Rattus norvegicus Zfp385a (Zinc finger protein 385A)

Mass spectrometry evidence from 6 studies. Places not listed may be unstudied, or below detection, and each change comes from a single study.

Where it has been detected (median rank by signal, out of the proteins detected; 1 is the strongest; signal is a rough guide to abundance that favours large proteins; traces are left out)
* spermatids  #1500 of 4200 (1 study)
* spermatocytes  #1500 of 4300 (1 study)
* testis  #2600 of 5600 (1 study)
* INS-1E cells  #4600 of 10000 (1 study)
* cerebellum molecular layer  #3400 of 5100 (1 study)

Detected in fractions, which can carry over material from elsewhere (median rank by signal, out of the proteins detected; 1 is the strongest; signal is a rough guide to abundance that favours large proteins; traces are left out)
* INS-1E cells, membranes  #2400 of 9300 (1 study)

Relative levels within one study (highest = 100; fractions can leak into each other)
* fractions of INS-1E cells: membranes 100, nucleus 43, whole 41, cytoplasm 4

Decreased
* thapsigargin 200 nM (16 h) vs untreated, in rat INS-1E insulinoma cells: 1.7-fold (n=2)
* thapsigargin 200 nM (24 h) vs untreated, in rat INS-1E insulinoma cells: 2-fold (n=2)

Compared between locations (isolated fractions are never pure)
* cytoplasm vs total lysate, in Rattus norvegicus INS-1E cells: 12-fold lower (n=3)
* membrane fraction vs total lysate, in Rattus norvegicus INS-1E cells: 2-fold higher (n=3)

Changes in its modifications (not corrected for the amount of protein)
* S140 phosphorylation (A0A0G2K3Y0): myocardial hypertrophy and fibrosis model vs control, in rat cardiac cells in an in vitro model of myocardial hypertrophy and fibrosis: 1.6-fold higher (n=3)